# Histone deacetylase 6 (BV898_00441) in Hypsibius exemplaris

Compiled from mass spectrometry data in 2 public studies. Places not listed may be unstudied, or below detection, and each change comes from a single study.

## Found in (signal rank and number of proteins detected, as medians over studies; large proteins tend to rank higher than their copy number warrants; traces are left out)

- whole organism [#470 of 2700 (1 study)]
- whole body [#1000 of 2000 (1 study)]

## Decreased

- 500 Gy gamma irradiation with 18 h recovery vs untreated — whole adult Hypsibius exemplaris tardigrades — 7.9x (n=3)